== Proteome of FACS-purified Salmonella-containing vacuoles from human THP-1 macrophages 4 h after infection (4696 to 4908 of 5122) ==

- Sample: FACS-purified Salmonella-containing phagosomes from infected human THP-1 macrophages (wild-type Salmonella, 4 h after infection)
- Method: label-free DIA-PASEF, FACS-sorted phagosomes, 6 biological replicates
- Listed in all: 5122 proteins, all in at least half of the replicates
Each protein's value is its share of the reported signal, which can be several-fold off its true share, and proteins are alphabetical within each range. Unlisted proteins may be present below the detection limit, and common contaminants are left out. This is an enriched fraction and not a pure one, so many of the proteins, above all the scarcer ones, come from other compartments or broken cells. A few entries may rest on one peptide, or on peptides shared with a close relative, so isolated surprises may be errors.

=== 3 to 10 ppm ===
ABCB9 (ABC-type oligopeptide transporter ABCB9) [Q9NP78] from Homo sapiens; ABCF3 (ATP-binding cassette sub-family F member 3) [Q9NUQ8] from Homo sapiens; ABR (Active breakpoint cluster region-related protein) [Q12979] from Homo sapiens; ACTL6A (Actin-like protein 6A) [O96019] from Homo sapiens; ADIPOR1 (Adiponectin receptor protein 1) [Q96A54] from Homo sapiens; AGT (Angiotensinogen) [P01019] from Homo sapiens; AKAP9 (A-kinase anchor protein 9) [Q99996] from Homo sapiens; ANP32E (Acidic leucine-rich nuclear phosphoprotein 32 family member E) [Q9BTT0] from Homo sapiens; ANTKMT (Adenine nucleotide translocase lysine N-methyltransferase) [Q9BQD7] from Homo sapiens; AOC1 (Diamine oxidase [copper-containing]) [P19801] from Homo sapiens; ASAP1 (Arf-GAP with SH3 domain, ANK repeat and PH domain-containing protein 1) [Q9ULH1] from Homo sapiens; AVL9 (Late secretory pathway protein AVL9 homolog) [Q8NBF6] from Homo sapiens; BIRC6 (Dual E2 ubiquitin-conjugating enzyme/E3 ubiquitin-protein ligase BIRC6) [Q9NR09] from Homo sapiens; BMPR2 (Bone morphogenetic protein receptor type-2) [Q13873] from Homo sapiens; BORCS5 (BLOC-1-related complex subunit 5) [Q969J3] from Homo sapiens; C2orf69 (Mitochondrial protein C2orf69) [Q8N8R5] from Homo sapiens; C6orf47 (Uncharacterized protein C6orf47) [O95873] from Homo sapiens; C8orf33 (UPF0488 protein C8orf33) [Q9H7E9] from Homo sapiens; CA2 (Carbonic anhydrase 2) [P00918] from Homo sapiens.
CASP1 (Caspase-1) [P29466] from Homo sapiens; cbpA (Curved DNA-binding protein) [A0A0H3NFE6] from Salmonella enterica; cca (Multifunctional CCA protein) [A0A0H3NM33] from Salmonella enterica; CD46 (Membrane cofactor protein) [P15529] from Homo sapiens; CD59 (CD59 glycoprotein) [P13987] from Homo sapiens; CD99L2 (CD99 antigen-like protein 2) [Q8TCZ2] from Homo sapiens; CDK13 (Cyclin-dependent kinase 13) [Q14004] from Homo sapiens; CDKN2AIP (CDKN2A-interacting protein) [Q9NXV6] from Homo sapiens; CEACAM5/CEACAM1 (Cell adhesion molecule CEACAM5) [P06731] from Homo sapiens; CELF2 (CUGBP Elav-like family member 2) [O95319] from Homo sapiens; CHD2 (Chromodomain-helicase-DNA-binding protein 2) [O14647] from Homo sapiens; coaE (Dephospho-CoA kinase) [A0A0H3N7L4] from Salmonella enterica; COG4 (Conserved oligomeric Golgi complex subunit 4) [Q9H9E3] from Homo sapiens; COG7 (Conserved oligomeric Golgi complex subunit 7) [P83436] from Homo sapiens; COG8 (Conserved oligomeric Golgi complex subunit 8) [Q96MW5] from Homo sapiens; COPS4 (COP9 signalosome complex subunit 4) [Q9BT78] from Homo sapiens; COPS5 (COP9 signalosome complex subunit 5) [Q92905] from Homo sapiens; CPSF1 (Cleavage and polyadenylation specificity factor subunit 1) [Q10570] from Homo sapiens; CPSF3 (Cleavage and polyadenylation specificity factor subunit 3) [Q9UKF6] from Homo sapiens.
CPSF7 (Cleavage and polyadenylation specificity factor subunit 7) [Q8N684] from Homo sapiens; CREBBP/EP300 (CREB-binding protein) [Q92793] from Homo sapiens; CRNKL1 (Crooked neck-like protein 1) [Q9BZJ0] from Homo sapiens; DAGLA (Diacylglycerol lipase-alpha) [Q9Y4D2] from Homo sapiens; DCAF7 (DDB1- and CUL4-associated factor 7) [P61962] from Homo sapiens; DCP2 (m7GpppN-mRNA hydrolase) [Q8IU60] from Homo sapiens; DCUN1D3 (DCN1-like protein 3) [Q8IWE4] from Homo sapiens; DDO (D-aspartate oxidase) [Q99489] from Homo sapiens; DDX50 (ATP-dependent RNA helicase DDX50) [Q9BQ39] from Homo sapiens; DENND10P1/DENND10 (Putative DENN domain-containing protein 10 B) [Q6NSW5] from Homo sapiens; dfp (Coenzyme A biosynthesis bifunctional protein CoaBC) [A0A0H3NHG6] from Salmonella enterica; DIS3 (Exosome complex exonuclease RRP44) [Q9Y2L1] from Homo sapiens; DOLK (Dolichol kinase) [Q9UPQ8] from Homo sapiens; dsbG (Thiol:disulfide interchange protein) [A0A0H3N8T4] from Salmonella enterica; ego (Autoinducer 2 import ATP-binding protein LsrA) [A0A0H3NV02] from Salmonella enterica; EIF5 (Eukaryotic translation initiation factor 5) [P55010] from Homo sapiens; elaA (GNAT family N-acetyltransferase) [A0A0H3NDP0] from Salmonella enterica; EPN3 (Epsin-3) [Q9H201] from Homo sapiens; ERH (Enhancer of rudimentary homolog) [P84090] from Homo sapiens.
fadR (Fatty acid metabolism regulator protein) [A0A0H3NC41] from Salmonella enterica; FAM114A2 (Protein FAM114A2) [Q9NRY5] from Homo sapiens; FAM185A (Protein FAM185A) [Q8N0U4] from Homo sapiens; FAM83H (Protein FAM83H) [Q6ZRV2] from Homo sapiens; FBXL2 (F-box/LRR-repeat protein 2) [Q9UKC9] from Homo sapiens; FCGR1BP (Putative high affinity immunoglobulin gamma Fc receptor IB) [Q92637] from Homo sapiens; fdhE (Protein FdhE) [A0A0H3NUS7] from Salmonella enterica; fic (Cell filamentation protein Fic) [A0A0H3NGV6] from Salmonella enterica; fruR (Catabolite repressor/activator) [A0A0H3NH80] from Salmonella enterica; FURIN (Furin) [P09958] from Homo sapiens; FYCO1 (FYVE and coiled-coil domain-containing protein 1) [Q9BQS8] from Homo sapiens; FZD7 (Frizzled-7) [O75084] from Homo sapiens; GALK2 (N-acetylgalactosamine kinase) [Q01415] from Homo sapiens; GBA2 (Non-lysosomal glucosylceramidase) [Q9HCG7] from Homo sapiens; GFER (FAD-linked sulfhydryl oxidase ALR) [P55789] from Homo sapiens; GIGYF2 (GRB10-interacting GYF protein 2) [Q6Y7W6] from Homo sapiens; GIMAP5 (GTPase IMAP family member 5) [Q96F15] from Homo sapiens; glnE (Bifunctional glutamine synthetase adenylyltransferase/adenylyl-removing enzyme) [A0A0H3NS28] from Salmonella enterica; gmk (Guanylate kinase) [A0A0H3NHH4] from Salmonella enterica.
GNPTAB (N-acetylglucosamine-1-phosphotransferase subunits alpha/beta) [Q3T906] from Homo sapiens; GTF2H2/GTF2H2C (General transcription factor IIH subunit 2) [Q13888] from Homo sapiens; GTF3C3 (General transcription factor 3C polypeptide 3) [Q9Y5Q9] from Homo sapiens; HBS1L (HBS1-like protein) [Q9Y450] from Homo sapiens; hemC (Porphobilinogen deaminase) [A0A0H3NNF3] from Salmonella enterica; HLA-G (HLA class I histocompatibility antigen, alpha chain G) [P17693] from Homo sapiens; HMGCS1 (Hydroxymethylglutaryl-CoA synthase, cytoplasmic) [Q01581] from Homo sapiens; hpt (Hypoxanthine phosphoribosyltransferase) [A0A0H3NCU6] from Salmonella enterica; HRAS (GTPase HRas) [P01112] from Homo sapiens; hypB (Hydrogenase maturation factor HypB) [A0A0H3NL42] from Salmonella enterica; IGF2BP3 (Insulin-like growth factor 2 mRNA-binding protein 3) [O00425] from Homo sapiens; IGFLR1 (IGF-like family receptor 1) [Q9H665] from Homo sapiens; IMPDH1 (Inosine-5'-monophosphate dehydrogenase 1) [P20839] from Homo sapiens; INTS11 (Integrator complex subunit 11) [Q5TA45] from Homo sapiens; KIF1B (Kinesin-like protein KIF1B) [O60333] from Homo sapiens; LCK (Tyrosine-protein kinase Lck) [P06239] from Homo sapiens; LIMS1 (LIM and senescent cell antigen-like-containing domain protein 1) [P48059] from Homo sapiens; LIPT1 (Lipoyl amidotransferase LIPT1, mitochondrial) [Q9Y234] from Homo sapiens; LRIF1 (Ligand-dependent nuclear receptor-interacting factor 1) [Q5T3J3] from Homo sapiens.
LUC7L3 (Luc7-like protein 3) [O95232] from Homo sapiens; malQ (4-alpha-glucanotransferase) [A0A0H3NML3] from Salmonella enterica; MAPK1 (Mitogen-activated protein kinase 1) [P28482] from Homo sapiens; MARK2 (Serine/threonine-protein kinase MARK2) [Q7KZI7] from Homo sapiens; MBTPS1 (Membrane-bound transcription factor site-1 protease) [Q14703] from Homo sapiens; MED1 (Mediator of RNA polymerase II transcription subunit 1) [Q15648] from Homo sapiens; MED12 (Mediator of RNA polymerase II transcription subunit 12) [Q93074] from Homo sapiens; MED23 (Mediator of RNA polymerase II transcription subunit 23) [Q9ULK4] from Homo sapiens; metL (Bifunctional aspartokinase/homoserine dehydrogenase) [A0A0H3NI94] from Salmonella enterica; miaB (tRNA-2-methylthio-N(6)-dimethylallyladenosine synthase) [A0A0H3N9I3] from Salmonella enterica; MIGA1 (Mitoguardin 1) [Q8NAN2] from Homo sapiens; mraW (Ribosomal RNA small subunit methyltransferase H) [A0A0H3N7J7] from Salmonella enterica; msbB (Lipid A biosynthesis acyltransferase) [A0A0H3NCB9] from Salmonella enterica; MTM1 (Myotubularin) [Q13496] from Homo sapiens; MTMR9 (Myotubularin-related protein 9) [Q96QG7] from Homo sapiens; mukE (Chromosome partition protein MukE) [A0A0H3NBL2] from Salmonella enterica; MYLK2 (Myosin light chain kinase 2, skeletal/cardiac muscle) [Q9H1R3] from Homo sapiens; NDRG1 (Protein NDRG1) [Q92597] from Homo sapiens; NIP7 (60S ribosome subunit biogenesis protein NIP7 homolog) [Q9Y221] from Homo sapiens.
NIPA2 (Magnesium transporter NIPA2) [Q8N8Q9] from Homo sapiens; NOC3L (Nucleolar complex protein 3 homolog) [Q8WTT2] from Homo sapiens; NOC4L (Nucleolar complex protein 4 homolog) [Q9BVI4] from Homo sapiens; NOLC1 (Nucleolar and coiled-body phosphoprotein 1) [Q14978] from Homo sapiens; NOP14 (Nucleolar protein 14) [P78316] from Homo sapiens; NRROS (Transforming growth factor beta activator LRRC33) [Q86YC3] from Homo sapiens; NUDT7 (Peroxisomal coenzyme A diphosphatase NUDT7) [P0C024] from Homo sapiens; NUP58 (Nucleoporin p58/p45) [Q9BVL2] from Homo sapiens; NVL (Nuclear valosin-containing protein-like) [O15381] from Homo sapiens; OGT (UDP-N-acetylglucosamine--peptide N-acetylglucosaminyltransferase 110 kDa subunit) [O15294] from Homo sapiens; P4HA2 (Prolyl 4-hydroxylase subunit alpha-2) [O15460] from Homo sapiens; PABPN1/BCL2L2 (Polyadenylate-binding protein 2) [Q86U42] from Homo sapiens; PCM1 (Pericentriolar material 1 protein) [Q15154] from Homo sapiens; pdxY (Pyridoxal kinase PdxY) [A0A0H3NB37] from Salmonella enterica; PEF1 (Peflin) [Q9UBV8] from Homo sapiens; PGM2 (Phosphopentomutase) [Q96G03] from Homo sapiens; pldA (Phospholipase A1) [A0A0H3NJN9] from Salmonella enterica; PLRG1 (Pleiotropic regulator 1) [O43660] from Homo sapiens; PLXNA3 (Plexin-A3) [P51805] from Homo sapiens.
pmbA (Metalloprotease PmbA) [A0A0H3NPR4] from Salmonella enterica; POLR2B (DNA-directed RNA polymerase II subunit RPB2) [P30876] from Homo sapiens; potA (Spermidine/putrescine import ATP-binding protein PotA) [A0A0H3NAR0] from Salmonella enterica; PPP5C (Serine/threonine-protein phosphatase 5) [P53041] from Homo sapiens; prfC (Peptide chain release factor 3) [A0A0H3NWG0] from Salmonella enterica; prkB (Phosphoribulokinase) [A0A0H3NIG8] from Salmonella enterica; proV (Glycine betaine/l-proline transport ATP-binding protein) [A0A0H3NF23] from Salmonella enterica; psiF (Phosphate starvation-inducible protein PsiF) [A0A0H3NI20] from Salmonella enterica; PURB (Transcriptional regulator protein Pur-beta) [Q96QR8] from Homo sapiens; purK (N5-carboxyaminoimidazole ribonucleotide synthase) [A0A0H3NIL8] from Salmonella enterica; purM (Phosphoribosylformylglycinamidine cyclo-ligase) [A0A0H3NE93] from Salmonella enterica; RBBP6 (E3 ubiquitin-protein ligase RBBP6) [Q7Z6E9] from Homo sapiens; rfbC (dTDP-4-dehydrorhamnose 3,5-epimerase) [A0A0H3NEP5] from Salmonella enterica; RFC3 (Replication factor C subunit 3) [P40938] from Homo sapiens; rffD (UDP-N-acetyl-D-mannosamine dehydrogenase) [A0A0H3NUD0] from Salmonella enterica; RICTOR (Rapamycin-insensitive companion of mTOR) [Q6R327] from Homo sapiens; rimO (Ribosomal protein uS12 methylthiotransferase RimO) [A0A0H3N9F8] from Salmonella enterica; RIOX1 (Ribosomal oxygenase 1) [Q9H6W3] from Homo sapiens; RNF2 (E3 ubiquitin-protein ligase RING2) [Q99496] from Homo sapiens.
S100A16 (Protein S100-A16) [Q96FQ6] from Homo sapiens; samB2 (Rpn family recombination-promoting nuclease/putative transposase) [A0A0H3P010] from Salmonella enterica; SBF1 (Myotubularin-related protein 5) [O95248] from Homo sapiens; SCYL3 (Protein-associating with the carboxyl-terminal domain of ezrin) [Q8IZE3] from Homo sapiens; SDAD1 (Protein SDA1 homolog) [Q9NVU7] from Homo sapiens; SEC23A (Protein transport protein Sec23A) [Q15436] from Homo sapiens; SGTA (Small glutamine-rich tetratricopeptide repeat-containing protein alpha) [O43765] from Homo sapiens; sipA (Cell invasion protein SipA) [E1WAC6] from Salmonella enterica; SKIC2 (Superkiller complex protein 2) [Q15477] from Homo sapiens; SL1344_1061 (Hypothetical secreted protein) [A0A0H3NFF6] from Salmonella enterica; SL1344_1191 (ABC transporter substrate-binding protein) [A0A0H3NAH3] from Salmonella enterica; SL1344_2409 (Dyp-type peroxidase) [A0A0H3NPC7] from Salmonella enterica; SLC66A3 (Solute carrier family 66 member 3) [Q8N755] from Homo sapiens; SMAD9/SMAD3/SMAD2 (Mothers against decapentaplegic homolog 9) [O15198] from Homo sapiens; SMPDL3B (Acid sphingomyelinase-like phosphodiesterase 3b) [Q92485] from Homo sapiens; SON (Protein SON) [P18583] from Homo sapiens; SPG11 (Spatacsin) [Q96JI7] from Homo sapiens; sppA (Protease IV) [A0A0H3NCD8] from Salmonella enterica; SPRED2 (Sprouty-related, EVH1 domain-containing protein 2) [Q7Z698] from Homo sapiens.
SRGAP2 (SLIT-ROBO Rho GTPase-activating protein 2) [O75044] from Homo sapiens; SRRT (Serrate RNA effector molecule homolog) [Q9BXP5] from Homo sapiens; ssaH (Type III secretion system apparatus) [A0A0H3NCQ8] from Salmonella enterica; SUN1 (SUN domain-containing protein 1) [O94901] from Homo sapiens; TCTN3 (Tectonic-3) [Q6NUS6] from Homo sapiens; tdk (Thymidine kinase) [A0A0H3NDJ5] from Salmonella enterica; TFCP2 (Alpha-globin transcription factor CP2) [Q12800] from Homo sapiens; thiJ (4-methyl-5(B-hydroxyethyl)-thiazole monophosphate biosynthesis (ThiJ) protein) [A0A0H3NDM2] from Salmonella enterica; TIPRL (TIP41-like protein) [O75663] from Homo sapiens; TRAPPC4 (Trafficking protein particle complex subunit 4) [Q9Y296] from Homo sapiens; TRUB1 (Pseudouridylate synthase TRUB1) [Q8WWH5] from Homo sapiens; tsr (Methyl-accepting chemotaxis protein) [A0A0H3NL96] from Salmonella enterica; tus (DNA replication terminus site-binding protein) [A0A0H3NL45] from Salmonella enterica; TXNDC9 (Thioredoxin domain-containing protein 9) [O14530] from Homo sapiens; tyrB (Aminotransferase) [A0A0H3NIG0] from Salmonella enterica; URB2 (Unhealthy ribosome biogenesis protein 2 homolog) [Q14146] from Homo sapiens; USP39 (Ubiquitin carboxyl-terminal hydrolase 39) [Q53GS9] from Homo sapiens; USP7 (Ubiquitin carboxyl-terminal hydrolase 7) [Q93009] from Homo sapiens; VPS13B (Intermembrane lipid transfer protein VPS13B) [Q7Z7G8] from Homo sapiens.
VPS26C (Vacuolar protein sorting-associated protein 26C) [O14972] from Homo sapiens; WDR46 (WD repeat-containing protein 46) [O15213] from Homo sapiens; WDR74 (WD repeat-containing protein 74) [Q6RFH5] from Homo sapiens; wzzB (LPS O-antigen chain length determinant protein WzzB) [A0A0H3NEN1] from Salmonella enterica; yadG (ABC transporter ATP-binding protein) [A0A0H3NHE0] from Salmonella enterica; ybdG (Hypothetical membrane protein) [A0A0H3N990] from Salmonella enterica; ybjD (ATP-dependent endonuclease) [A0A0H3NJJ2] from Salmonella enterica; ycjG (Dipeptide epimerase) [A0A0H3NDC6] from Salmonella enterica; yebF (Protein YebF) [A0A0H3NCM2] from Salmonella enterica; yfgM (Ancillary SecYEG translocon subunit) [A0A0H3NFZ6] from Salmonella enterica; ygcF (7-carboxy-7-deazaguanine synthase) [A0A0H3NFF8] from Salmonella enterica; yggS (Pyridoxal phosphate homeostasis protein) [A0A0H3NHR7] from Salmonella enterica; ygiF (Inorganic triphosphatase) [A0A0H3NI19] from Salmonella enterica; yhaJ (LysR family transcriptional regulator) [A0A0H3NG78] from Salmonella enterica; yhgF (Hypothetical transcription accessory protein) [A0A0H3NGY2] from Salmonella enterica; yjgB (Hypothetical alcohol dehydrogenase) [A0A0H3NW85] from Salmonella enterica; yjiA (GTPase) [A0A0H3NQ07] from Salmonella enterica; yobA (Copper resistance protein C) [A0A0H3NHS0] from Salmonella enterica; YOD1 (Ubiquitin thioesterase OTU1) [Q5VVQ6] from Homo sapiens.
yqjI (PadR family transcriptional regulator) [A0A0H3NM39] from Salmonella enterica; ZCCHC3 (Zinc finger CCHC domain-containing protein 3) [Q9NUD5] from Homo sapiens; ZDHHC12 (Palmitoyltransferase ZDHHC12) [Q96GR4] from Homo sapiens; ZDHHC18 (Palmitoyltransferase ZDHHC18) [Q9NUE0] from Homo sapiens.